Title: AGPAT2 – 1-acyl-sn-glycerol-3-phosphate acyltransferase in Gallus gallus

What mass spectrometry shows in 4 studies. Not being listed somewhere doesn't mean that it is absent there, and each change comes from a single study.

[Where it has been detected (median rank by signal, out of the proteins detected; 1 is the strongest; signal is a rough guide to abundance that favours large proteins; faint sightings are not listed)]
- liver: rank 1600 of 5300 (1 study)
- bursa of Fabricius (Gallus gallus with Reticuloendotheliosis virus): rank 2800 of 5600 (1 study)

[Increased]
- day 15 vs day 1 of chondrogenic culture [chondrogenic micromass cultures from chicken embryonic limb bud chondroprogenitor cells]: 2.3× (n=3)

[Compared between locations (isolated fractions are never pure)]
- migrasomes (collagen) vs cell body [Gallus gallus embryo cells]: 2.9× higher (n=3)